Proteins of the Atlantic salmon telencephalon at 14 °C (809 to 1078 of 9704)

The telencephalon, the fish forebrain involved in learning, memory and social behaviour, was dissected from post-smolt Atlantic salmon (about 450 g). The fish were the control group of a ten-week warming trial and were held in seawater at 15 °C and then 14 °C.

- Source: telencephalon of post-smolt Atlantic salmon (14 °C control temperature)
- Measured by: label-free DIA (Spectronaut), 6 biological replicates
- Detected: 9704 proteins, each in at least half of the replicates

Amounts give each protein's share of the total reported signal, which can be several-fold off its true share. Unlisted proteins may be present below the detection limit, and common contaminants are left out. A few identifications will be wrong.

- LOC106573573, Ras-related protein Rab-11B-like [A0A1S3MLU9]; 0.015%
- LOC106603469, BTB/POZ domain-containing protein KCTD7 [A0A1S3RK62]; 0.015%
- flnb, Filamin-B [A0A1S3P8F1]; 0.015%
- LOC106577281, Uncharacterized protein LOC106577281 [A0A1S3N5N2]; 0.015%
- CN37, 2',3'-cyclic-nucleotide 3'-phosphodiesterase [C0H9F4]; 0.015%
- LOC106567617, Neurogranin [B2XBN6]; 0.015%
- LOC106608730, RNA-binding protein 4.1-like [A0A1S3SD89]; 0.015%
- LOC106596732, Band 4.1-like protein 3 [A0A1S3QVM0]; 0.015%
- IREB1, Cytoplasmic aconitate hydratase [B5X348]; 0.015%
- LOC106571940, Prostaglandin E synthase 3-like isoform X1 [A0A1S3MD82]; 0.015%
- LOC106596026, V-type proton ATPase subunit H-like [A0A1S3QRZ4]; 0.015%
- LOC106566864, Dolichyl-diphosphooligosaccharide--protein glycosyltransferase 48 kDa subunit [A0A1S3LIR1]; 0.015%
- SYUB, Beta-synuclein [B5XB17]; 0.015%
- LOC106590026, Ras-related protein Rab-18-like [A0A1S3Q7V2]; 0.015%
- LOC106599272, Microtubule-associated protein [A0A1S3R205]; 0.015%
- ric8a, Synembryn [A0A1S3KRK3]; 0.015%
- LOC106581064, Chondroitin sulfate proteoglycan 5-like isoform X1 [A0A1S3NS67]; 0.015%
- LOC106569416, dynamin GTPase [A0A1S3LZI5]; 0.015%
- FABPH, Fatty acid-binding protein, heart [B5X5M2]; 0.015%
- LOC106568347, Heterogeneous nuclear ribonucleoprotein K [A0A1S3LSX6]; 0.015%
- LOC106578818, Uncharacterized protein LOC106578818 isoform X1 [A0A1S3NDC3]; 0.015%
- LOC106605687, Apolipoprotein A-II [A0A1S3RYP1]; 0.015%
- LOC106603926, Heterogeneous nuclear ribonucleoprotein A/B-like isoform X2 [A0A1S3RPM4]; 0.015%
- LOC106582488, ES1 protein homolog, mitochondrial-like [A0A1S3P0H9]; 0.015%
- RAB3B, Ras-related protein Rab-3 [C0HBR0]; 0.015%
- SYNC, asparagine--tRNA ligase [B5X340]; 0.015%
- LOC106567284, Synaptotagmin [A0A1S3LLN0]; 0.015%
- LOC106580678, RNA-binding protein FUS-like isoform X1 [A0A1S3NQF5]; 0.015%
- LOC106575524, Poly(RC)-binding protein 3-like isoform X1 [A0A1S3MXR4]; 0.015%
- LOC106574254, Abl interactor 2-like isoform X1 [A0A1S3MQH3]; 0.015%
- tollip, Toll-interacting protein [B5X370]; 0.015%
- LOC106580807, Semaphorin-7A-like [A0A1S3NR75]; 0.015%
- MYL6, Myosin light polypeptide 6 [B5XGW1]; 0.014%
- rps3a, Small ribosomal subunit protein eS1 [B5DGL6]; 0.014%
- actn4, Alpha-actinin-4 isoform X6 [A0A1S3NRI9]; 0.014%
- LOC106562123, CUGBP Elav-like family member 3-B isoform X1 [A0A1S3KU38]; 0.014%
- LOC106592795, Endophilin-A1-like [A0A1S3QHU8]; 0.014%
- MTCH2, Mitochondrial carrier homolog 2 [B5X346]; 0.014%
- LOC106562910, Endothelin-converting enzyme 2-like isoform X1 [A0A1S3KXT8]; 0.014%
- LOC106587184, Lysine--tRNA ligase [A0A1S3PST2]; 0.014%
- ctbp1, C-terminal-binding protein 1 isoform X1 [A0A1S3SUX1]; 0.014%
- RHOC, Rho-related GTP-binding protein RhoC [B5X229]; 0.014%
- PUR9, Bifunctional purine biosynthesis protein ATIC [B5X2R0]; 0.014%
- LOC106608576, Ankyrin-2-like isoform X1 [A0A1S3SCH1]; 0.014%
- ANXA1, Annexin [B5XCU8]; 0.014%
- LOC106585106, Low molecular weight neuronal intermediate filament-like [A0A1S3PFE5]; 0.014%
- LOC106600490, Myelin protein P0-like isoform X1 [A0A1S3R680]; 0.014%
- LOC106583415, Neuroendocrine convertase 1 [A0A1S3P5Z7]; 0.014%
- LOC106577065, Regulator of G-protein signaling 7-like isoform X1 [A0A1S3N5B9]; 0.014%
- LOC106595901, Protein kinase C [A0A1S3QTK0]; 0.014%
- RS19, 40S ribosomal protein S19 [B5XDA8]; 0.014%
- LOC106568816, Septin [A0A1S3LVJ6]; 0.014%
- H1B, Heterochromatin protein 1-binding protein 3-like [B5X1W1]; 0.014%
- TACD2, Tumor-associated calcium signal transducer 2 [B5XFC3]; 0.014%, found in 5 of 6
- LOC106611553, Dihydropteridine reductase-like isoform X1 [A0A1S3SSN6]; 0.014%
- LAB, Lupus La protein homolog B [C0HAU7]; 0.014%
- LOC106569633, Secretogranin-2-like [A0A1S3M0F1]; 0.014%
- LOC106567410, Calcium-transporting ATPase [A0A1S3LM75]; 0.014%
- pmm2, Phosphomannomutase [B5DFW8]; 0.014%
- LOC106564882, Protein kinase C [A0A1S3L7B1]; 0.014%
- LOC106589841, ADP-ribosylation factor-like protein 3 [A0A1S3Q6Z1]; 0.014%
- LOC106566755, Synapsin-2-like [A0A1S3LJ95]; 0.014%
- LOC106606853, calcium/calmodulin-dependent protein kinase [A0A1S3S2W7]; 0.014%
- ndufb9, NADH dehydrogenase [ubiquinone] 1 beta subcomplex subunit 9 [B5DFY3]; 0.014%
- auh, Methylglutaconyl-CoA hydratase, mitochondrial [A0A1S3MD18]; 0.014%
- LOC106601733, Cytochrome b-c1 complex subunit 2, mitochondrial-like [A0A1S3RB15]; 0.014%
- LOC100380625, Spectrin beta chain [A0A1S3N4L6]; 0.014%
- LOC106586143, glutaminase [A0A1S3PLG5]; 0.014%
- rps12, 40S ribosomal protein S12 [B5DGG8]; 0.014%
- glrx, Glutaredoxin-1 isoform X1 [B5X3J5]; 0.014%
- LOC106561410, Tubulin alpha chain [A0A1S3KQ38]; 0.014%
- LOC106592070, Dihydropyrimidinase-related protein 2-like [A0A1S3QFR1]; 0.014%
- THIM, 3-ketoacyl-CoA thiolase, mitochondrial [B5X2A5]; 0.014%
- LOC106577684, RNA-binding protein 4B-like [A0A1S3N8S1]; 0.014%
- LOC106608917, Calcium-transporting ATPase [A0A1S3SE27]; 0.014%
- LOC106571012, Titin-like [A0A1S3M7E1]; 0.014%
- slc1a2, Amino acid transporter [A0A1S3KPI6]; 0.014%
- tcp11l1, T-complex protein 11-like protein 1 isoform X1 [A0A1S3MKC5]; 0.014%
- LOC106582471, Heterogeneous nuclear ribonucleoprotein A3-like [A0A1S3P0E0]; 0.014%
- LOC106570008, Epsin-1-like isoform X1 [A0A1S3M282]; 0.014%
- LOC106612293, Serine/arginine-rich splicing factor 2-like [A0A1S3SWU3]; 0.014%
- c9, Complement component C9 [A0A1S3LT49]; 0.014%
- LOC106604570, Calnexin-like isoform X1 [A0A1S3RSJ5]; 0.014%
- LOC106593905, Eukaryotic translation initiation factor 3 subunit B [A0A1S3QL22]; 0.014%
- LOC106591200, Cullin-associated NEDD8-dissociated protein 1 [A0A1S3QEN5]; 0.014%
- PSD12, 26S proteasome non-ATPase regulatory subunit 12 [B5X386]; 0.014%
- GMDS, GDP-mannose 4,6-dehydratase [B5XE59]; 0.014%
- cars, cysteine--tRNA ligase [A0A1S3PXF3]; 0.014%
- LOC106571429, EH domain-containing protein 3-like isoform X1 [A0A1S3MAI6]; 0.014%
- fsd1, Fibronectin type III and SPRY domain-containing protein 1 isoform X1 [A0A1S3T5Q0]; 0.014%
- LOC106574311, Pyridoxal kinase [A0A1S3MR49]; 0.014%
- LOC106610502, Collagen alpha-1(I) chain-like [A0A1S3SM10]; 0.014%
- LOC106603146, U4/U6.U5 tri-snRNP-associated protein 1-like [A0A1S3RJB1]; 0.014%
- LOC106569325, Ubiquitin carboxyl-terminal hydrolase [A0A1S3LYQ1]; 0.014%
- rpl21, 60S ribosomal protein L21 [A0A1S3NHN7]; 0.014%
- NDUBB, NADH dehydrogenase [ubiquinone] 1 beta subcomplex subunit 11, mitochondrial [B5X6M3]; 0.014%
- PSMD2, 26S proteasome non-ATPase regulatory subunit 2 [C0H8V2]; 0.014%
- LOC106564733, hexokinase [A0A1S3L6R8]; 0.014%
- LOC106565986, CaM kinase-like vesicle-associated protein [A0A1S3LFA0]; 0.014%
- rpl35, 60S ribosomal protein L35 [B5DG50]; 0.014%
- LOC106613081, RNA-binding protein Musashi homolog 2-like isoform X1 [A0A1S3T1J2]; 0.014%
- LOC106570028, 60S ribosomal protein L11 [A0A1S3M3B5]; 0.013%
- LOC106609408, Protein lin-7 homolog [A0A1S3SH62]; 0.013%
- LOC106601336, Myosin-9-like isoform X1 [A0A1S3RAQ6]; 0.013%
- RL24, 60S ribosomal protein L24 [B5X748]; 0.013%
- LOC106568830, ATP-dependent 6-phosphofructokinase [A0A1S3LVK0]; 0.013%
- RL13A, 60S ribosomal protein L13a [B5XAJ8]; 0.013%
- LOC106585996, threonine--tRNA ligase [A0A1S3PLM1]; 0.013%
- LOC106586223, Calcium-binding mitochondrial carrier protein Aralar1-like isoform X1 [A0A1S3PM33]; 0.013%
- LOC106560820, Membrane-bound transcription factor site-1 protease-like isoform X1 [A0A1S3KLZ0]; 0.013%
- LOC106573924, Paralemmin-1-like isoform X1 [A0A1S3MPV8]; 0.013%
- LOC106564818, GDP-L-fucose synthase [A0A1S3L6X3]; 0.013%
- LOC106601199, Myosin-10-like isoform X1 [A0A1S3R9Z5]; 0.013%
- LOC100380682, Protein CDV3 homolog [A0A1S3Q900]; 0.013%
- acadm, Medium-chain specific acyl-CoA dehydrogenase, mitochondrial [B5DG29]; 0.013%
- LOC106564698, AP2-associated protein kinase 1-like isoform X1 [A0A1S3L7H8]; 0.013%
- tprg1l, Tumor protein p63-regulated gene 1-like protein [A0A1S3MEZ4]; 0.013%
- SAR1A, GTP-binding protein SAR1a [B5X110]; 0.013%
- LOC106590334, Guanine nucleotide-binding protein G(Olf) subunit alpha isoform X1 [A0A1S3Q9S4]; 0.013%
- stxbp5, Syntaxin-binding protein 5 isoform X1 [A0A1S3MCI4]; 0.013%
- hnrpg, Heterogeneous nuclear ribonucleoprotein G isoform X1 [A0A1S3RRK8]; 0.013%
- LOC106600879, Synaptogyrin [A0A1S3R8L4]; 0.013%
- PSA5, Proteasome subunit alpha type [B5X9F8]; 0.013%
- LOC106569204, Microtubule-associated protein [A0A1S3LY13]; 0.013%
- CX6C2, Cytochrome c oxidase subunit 6C [B5X5C3]; 0.013%
- isoc1, Isochorismatase domain-containing protein 1 [B5X0W9]; 0.013%
- LOC106567950, Microtubule-associated protein 6 homolog isoform X1 [A0A1S3LR91]; 0.013%
- LOC106570185, Synaptic vesicle glycoprotein 2A-like [A0A1S3M3C5]; 0.013%
- LOC106606198, cAMP-dependent protein kinase type I-alpha regulatory subunit-like isoform X1 [A0A1S3S025]; 0.013%
- PRDX3, Thioredoxin-dependent peroxide reductase, mitochondrial [B5XFI4]; 0.013%
- LOC106598959, 14-3-3 protein beta/alpha-like [A0A1S3R169]; 0.013%
- LOC106568716, Microtubule-associated protein 1B-like [A0A1S3LW13]; 0.013%
- LOC106566662, Sarcolemmal membrane-associated protein-like isoform X1 [A0A1S3LHR2]; 0.013%
- LOC106588321, Interleukin enhancer-binding factor 2 homolog [A0A1S3PYE8]; 0.013%
- LOC106585012, Transitional endoplasmic reticulum ATPase [A0A1S3PEV6]; 0.013%
- LOC106581666, Collagen alpha-3(VI) chain-like isoform X1 [A0A1S3NVA4]; 0.013%
- LOC106579176, Liprin-alpha-3-like isoform X1 [A0A1S3NFS1]; 0.013%
- LOC106572157, WD repeat-containing protein 7-like [A0A1S3MEC3]; 0.013%
- LOC106601349, Interleukin enhancer-binding factor 3 homolog isoform X1 [A0A1S3RB64]; 0.013%
- LOC106572968, Ubiquitin-like modifier-activating enzyme 1 [A0A1S3MJJ1]; 0.013%
- LOC106612287, Neurofilament light polypeptide-like [A0A1S3SXU1]; 0.013%
- LOC106582101, Immunoglobulin superfamily member 3-like isoform X1 [A0A1S3NYG7]; 0.013%
- LOC106579463, Acyl-coenzyme A thioesterase 9, mitochondrial-like isoform X1 [A0A1S3NHE1]; 0.013%
- LOC106580402, Ras-related protein Rab-3 [A0A1S3NNR5]; 0.013%
- LOC106561906, Retinaldehyde-binding protein 1-like [A0A1S3KSQ0]; 0.013%
- LOC106589883, Vinculin [A0A1S3Q8Q1]; 0.013%
- LOC106582262, Nck-associated protein 1-like isoform X1 [A0A1S3NZ15]; 0.013%
- GCDH, Glutaryl-CoA dehydrogenase, mitochondrial [B5X3U9]; 0.013%
- LOC106571688, Protein sel-1 homolog 1-like isoform X1 [A0A1S3MBT0]; 0.013%
- LOC106569576, Eukaryotic translation initiation factor 3 subunit F [A0A1S3M0T0]; 0.013%
- LOC106594233, Kinectin-like isoform X1 [A0A1S3QM35]; 0.013%
- LOC106581329, von Willebrand factor A domain-containing protein 5A-like isoform X1 [A0A1S3NTQ9]; 0.013%
- RLA1, 60S acidic ribosomal protein P1 [B5DH21]; 0.013%
- LOC106608593, RNA-binding protein 4.1-like isoform X1 [A0A1S3SCM5]; 0.013%
- KCC1A, Calcium/calmodulin-dependent protein kinase type 1 [B5X2V5]; 0.013%
- CRIP2, Cysteine-rich protein 2 [B9EP06]; 0.013%
- LOC106583991, SH3-containing GRB2-like protein 3-interacting protein 1 [A0A1S3P9I6]; 0.013%
- LOC106603296, Non-POU domain-containing octamer-binding protein-like isoform X1 [A0A1S3RKA5]; 0.012%
- E2IG5, E2-induced gene 5 protein homolog [C0HBN8]; 0.012%
- LOC106580517, Serine/threonine-protein phosphatase [A0A1S3NPH6]; 0.012%
- LSM7, LSM7 homolog, U6 small nuclear RNA associated [B5X6U1]; 0.012%
- NDUA6, NADH dehydrogenase [ubiquinone] 1 alpha subcomplex subunit 6 [B5X7Q3]; 0.012%
- LOC106586070, Collagen alpha-3(VI) chain-like [A0A1S3PM55]; 0.012%
- TAU, Microtubule-associated protein [C0H921]; 0.012%
- LOC106591149, Cullin-associated NEDD8-dissociated protein 1-like [A0A1S3QCY2]; 0.012%
- LOC106565434, Erythrocyte band 7 integral membrane protein-like isoform X1 [A0A1S3LC39]; 0.012%
- LOC106604405, Serine/threonine-protein phosphatase [A0A1S3RQ62]; 0.012%
- ndufa7, NADH dehydrogenase [ubiquinone] 1 alpha subcomplex subunit 7 [A0A1S3T4U9]; 0.012%
- LOC106570192, Tropomyosin alpha-3 chain isoform X4 [A0A1S3M3B7]; 0.012%
- LOC106589258, ATP-citrate synthase [A0A1S3Q4Y5]; 0.012%
- LOC106566479, Protein NDRG3-like isoform X1 [A0A1S3LHL1]; 0.012%
- LOC106594924, ubiquitinyl hydrolase 1 [A0A1S3QNZ4]; 0.012%
- LOC106579642, Gamma-soluble NSF attachment protein-like isoform X1 [A0A1S3NIK0]; 0.012%
- lrpap1, Alpha-2-macroglobulin receptor-associated protein isoform X1 [A0A1S3QLK8]; 0.012%
- LOC106604941, Heterogeneous nuclear ribonucleoprotein A0-like [A0A1S3RTG2]; 0.012%
- LOC106568752, ATP-dependent RNA helicase [A0A1S3LW88]; 0.012%
- LOC106589296, 26S proteasome non-ATPase regulatory subunit 11B [A0A1S3Q3J3]; 0.012%
- LOC106576970, Elongation factor 1-alpha [A0A1S3N4T8]; 0.012%
- LOC106594358, Dihydropyrimidinase-related protein 1-like [A0A1S3QMK2]; 0.012%
- DHSO, Sorbitol dehydrogenase [B5XFZ2]; 0.012%
- LOC106570021, Splicing factor, proline- and glutamine-rich-like isoform X1 [A0A1S3M2F7]; 0.012%
- LOC106571950, Glycerol-3-phosphate dehydrogenase [A0A1S3MD74]; 0.012%
- EF1A1, Elongation factor 1-alpha [C0HBS1]; 0.012%
- LOC106561289, Alpha-adducin-like isoform X1 [A0A1S3KPB1]; 0.012%
- LOC106575510, Calcium-binding protein 39-like [A0A1S3MWB6]; 0.012%
- LOC106609207, Nicotinamide phosphoribosyltransferase [A0A1S3SFT6]; 0.012%
- erc1, ELKS/Rab6-interacting/CAST family member 1 isoform X1 [A0A1S3MKW8]; 0.012%
- LOC106596619, Gamma-soluble NSF attachment protein-like [A0A1S3QTI0]; 0.012%
- LOC106588465, Adenylate kinase 2, mitochondrial [A0A1S3PZ66]; 0.012%
- rs23, 40S ribosomal protein S23 [B5DGX5]; 0.012%
- CC50A, Cell cycle control protein [B5X0S1]; 0.012%
- klc4, Kinesin light chain [A0A1S3PH55]; 0.012%
- LOC106613685, Calreticulin [A0A1S3T539]; 0.012%
- LOC106571666, Gephyrin isoform X1 [A0A1S3MBX3]; 0.012%
- SYFB, Phenylalanine--tRNA ligase beta subunit [B5X0Z8]; 0.012%
- NDUB6, NADH dehydrogenase [ubiquinone] 1 beta subcomplex subunit 6 [B5X5L0]; 0.012%
- LOC100195817, dTMP kinase [A0A1S3QF21]; 0.012%
- LOC106594657, Propionyl-CoA carboxylase alpha chain, mitochondrial [A0A1S3QN89]; 0.012%
- DNJA2, DnaJ homolog subfamily A member 2 [C0HBK7]; 0.012%
- PSME1, Proteasome activator complex subunit 1 [B9EPW1]; 0.012%
- mut, Methylmalonyl-CoA mutase, mitochondrial [A0A1S3MCC1]; 0.012%
- LOC106613061, ES1 protein homolog, mitochondrial-like [A0A1S3T1F1]; 0.012%
- IF2G, protein-synthesizing GTPase [C0HA50]; 0.012%
- LOC106613566, Nardilysin-like [A0A1S3T4C5]; 0.012%
- SCMC1, Calcium-binding mitochondrial carrier protein SCaMC-1 [B5X2X8]; 0.012%
- LOC106608004, Echinoderm microtubule-associated protein-like 6 isoform X1 [A0A1S3S9R4]; 0.012%
- COPG2, Coatomer subunit gamma [B5X361]; 0.012%
- LOC106564871, Cytoplasmic phosphatidylinositol transfer protein 1-like isoform X1 [A0A1S3L8M6]; 0.012%
- LOC106580446, Aminopeptidase W07G4.4 [A0A1S3NP26]; 0.012%
- LOC106576081, Glycylpeptide N-tetradecanoyltransferase [A0A1S3N0C1]; 0.012%
- LOC106607688, Cytochrome c oxidase subunit 7A2, mitochondrial [A0A1S3S7R9]; 0.012%
- LOC106587181, Copine-7-like isoform X1 [A0A1S3PU44]; 0.012%
- shlb2, Endophilin-B1 [A0A1S3PGS5]; 0.012%
- LOC106609934, Catenin alpha-2-like [A0A1S3SJD0]; 0.012%
- LOC106589091, Protein FAM49A-like [B9ELH5]; 0.012%
- qars, glutamine--tRNA ligase [A0A1S3LHA3]; 0.012%
- dnm1l, Dynamin-1-like protein isoform X1 [A0A1S3NJE8]; 0.012%
- LOC106568278, Phosphatidylinositol transfer protein beta isoform-like isoform X1 [A0A1S3LTN8]; 0.012%
- LOC106560852, Copine-2-like [A0A1S3KLU8]; 0.012%
- ADHX, S-(hydroxymethyl)glutathione dehydrogenase [B5XA77]; 0.011%
- LOC106606244, Ubiquitin carboxyl-terminal hydrolase [A0A1S3S0U6]; 0.011%
- MAON, Malic enzyme [C0H987]; 0.011%
- LOC106570297, Asparagine synthetase [glutamine-hydrolyzing] [A0A1S3M3Z0]; 0.011%
- LOC106582961, Multifunctional fusion protein [A0A1S3P376]; 0.011%
- NEUS, Neuroserpin [B5X453]; 0.011%
- LOC106562120, Cytochrome c oxidase subunit 5A, mitochondrial [A0A1S3KUB2]; 0.011%
- slc17a6, Vesicular glutamate transporter 2 [A0A1S3PDW0]; 0.011%
- LOC106607556, Prolyl endopeptidase [A0A1S3S6V5]; 0.011%
- LOC106571941, Nascent polypeptide-associated complex subunit alpha, muscle-specific form-like isoform X1 [A0A1S3MDK0]; 0.011%
- NDUC2, NADH dehydrogenase [ubiquinone] 1 subunit C2 [B5X7R6]; 0.011%
- LOC106604729, Disks large homolog 3-like isoform X1 [A0A1S3RTJ5]; 0.011%
- tomm70a, Mitochondrial import receptor subunit TOM70 [A0A1S3MPC3]; 0.011%
- LOC106568660, Prohibitin-2-like isoform X1 [A0A1S3LUH4]; 0.011%
- LOC106577222, Ankyrin-3-like [A0A1S3N592]; 0.011%
- LOC106585108, Phosphatidate cytidylyltransferase [A0A1S3PFM8]; 0.011%
- sdha, Succinate dehydrogenase [ubiquinone] flavoprotein subunit, mitochondrial [B5DFZ8]; 0.011%
- LOC106576674, Neuronal cell adhesion molecule-like [A0A1S3N244]; 0.011%
- pdcd5, Programmed cell death protein 5 isoform X1 [A0A1S3KUX9]; 0.011%
- H2A, Histone H2A [B5X851]; 0.011%
- NDUAD, NADH dehydrogenase [ubiquinone] 1 alpha subcomplex subunit 13 [B5X9S0]; 0.011%
- LOC106561786, Guanine nucleotide-binding protein subunit beta-5 [A0A1S3KT71]; 0.011%
- SIAS, Sialic acid synthase [B5X2G1]; 0.011%
- pax7, Paired box protein 7 [Q683Z5]; 0.011%, found in 5 of 6
- LOC106599307, Catenin delta-2-like isoform X1 [A0A1S3R0Q7]; 0.011%
- LOC106605468, Tropomyosin alpha-3 chain-like isoform X2 [A0A1S3RWL1]; 0.011%
- DPP3, Dipeptidyl peptidase 3 [B5X435]; 0.011%
- RL4A, 60S ribosomal protein L4-A [B5X3Q6]; 0.011%
- TBCB, Tubulin-folding cofactor B [B5X4J7]; 0.011%
- LOC106603100, Disks large homolog 4-like isoform X1 [A0A1S3RHM7]; 0.011%
- LOC106600599, Kinesin-like protein [A0A1S3R5C3]; 0.011%
- LOC106590724, Cytoplasmic FMR1-interacting protein [A0A1S3QD58]; 0.011%
- mat2b, Methionine adenosyltransferase 2 subunit beta [A0A1S3RMY7]; 0.011%
- LOC106573069, L-lactate dehydrogenase [A0A1S3MJ16]; 0.011%
- NDUA4, Cytochrome c oxidase subunit NDUFA4-like [B9ELX2]; 0.011%
- LOC106612655, Unconventional myosin-Ic-like isoform X2 [A0A1S3SYU7]; 0.011%, found in 5 of 6
- COX5B, Cytochrome c oxidase subunit 5B, mitochondrial [B5X6C6]; 0.011%
- LOC106584153, Ubiquitin carboxyl-terminal hydrolase [A0A1S3PAF4]; 0.011%
- ubp5, Ubiquitin carboxyl-terminal hydrolase [B5X4M3]; 0.011%
- RAC1, Ras-related C3 botulinum toxin substrate 1 [B5X1F7]; 0.011%
- LOC100194679, 26S proteasome non-ATPase regulatory subunit 4 [A0A1S3MR79]; 0.011%
- LOC106587066, Src substrate cortactin-like isoform X1 [A0A1S3PS18]; 0.011%
- TCTP, Translationally-controlled tumor like protein [B5XAC1]; 0.011%
- LOC106570705, Hippocalcin-like protein 4 [A0A1S3M6R1]; 0.011%
- LOC106566233, Calcium-transporting ATPase [A0A1S3LF60]; 0.011%
- LOC106578447, NADH dehydrogenase [ubiquinone] 1 beta subcomplex subunit 4 [A0A1S3NB87]; 0.011%
- NDUAB, NADH dehydrogenase [ubiquinone] 1 alpha subcomplex subunit 11 [B5XC09]; 0.011%
- LOC106583506, Neurofascin-like isoform X1 [A0A1S3P6M1]; 0.011%
- LOC106572199, Thioredoxin-like protein 1 isoform X1 [A0A1S3MEY7]; 0.011%
- LOC106568826, La-related protein 4B-like isoform X1 [A0A1S3LWN1]; 0.011%
- LOC106606661, Parvalbumin [A0A1S3S2E6]; 0.011%